Proximity labelling with the short p60-AmotL2-BirA isoform versus empty vector in mouse MS1 endothelial cells

AmotL2, an angiomotin-family scaffold, exists as a full-length p100 form and a shorter p60 form that lacks roughly 370 N-terminal amino acids. Human p60-AmotL2 fused to the E. coli biotin ligase BirA was stably expressed in mouse MS1 endothelial cells. After biotin feeding, biotinylated proteins were captured on streptavidin beads and compared with those from biotin-treated cells carrying an empty vector.

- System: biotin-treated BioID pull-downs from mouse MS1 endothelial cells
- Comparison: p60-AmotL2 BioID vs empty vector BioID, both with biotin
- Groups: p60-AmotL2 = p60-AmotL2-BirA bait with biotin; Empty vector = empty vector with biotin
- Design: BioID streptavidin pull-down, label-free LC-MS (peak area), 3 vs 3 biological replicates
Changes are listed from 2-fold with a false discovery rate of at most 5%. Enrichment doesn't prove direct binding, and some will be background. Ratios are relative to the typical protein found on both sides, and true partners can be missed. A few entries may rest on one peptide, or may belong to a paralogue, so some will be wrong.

Of 172 proteins compared, 21 were enriched.

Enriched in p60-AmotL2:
Trap1 [Q9CQN1]: 39-fold, 2/2 agree, q=0.04; H4c1 [P62806]: 5.6-fold, 3/3 agree, q=0.04; Rars1 [Q9D0I9]: 4.8-fold, 3/3 agree, q=0.04.

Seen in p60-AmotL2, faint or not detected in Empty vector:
Tjp1 [P39447]: 3/3 replicates; Rps27 [Q6ZWU9]: 3/3 replicates; Rps27l [Q6ZWY3]: 3/3 replicates; Shroom4 [Q1W617]: 3/3 replicates; Nf2 [P46662]: 3/3 replicates; Afdn [Q9QZQ1]: 3/3 replicates; Amotl2 [Q8K371]: 3/3 replicates; Wipi2 [Q80W47]: 3/3 replicates; Jcad [Q5DTX6]: 3/3 replicates; Lpp [Q8BFW7]: 3/3 replicates; Snrpd1 [P62315]: 3/3 replicates; Rpl30 [P62889]: 3/3 replicates; Vdac3 [Q60931]: 3/3 replicates; Rps11 [P62281]: 3/3 replicates; Cep162 [Q6ZQ06]: 3/3 replicates; Rps9 [Q6ZWN5]: 3/3 replicates; Rps8 [P62242]: 3/3 replicates; Actr2 [P61161]: 3/3 replicates.

Junction-associated proteins stand out: ZO-1 (Tjp1), afadin, JCAD, the LIM protein LPP and Shroom4, along with merlin (Nf2), a known angiomotin partner in Hippo signalling. Some other enriched rows, including the mitochondrial chaperone TRAP1, histone H4 and ribosomal proteins, are probably nonspecific labelling rather than neighbours of the bait. The bait is human, so mouse Amotl2 detection relies on shared peptides and may include endogenous protein.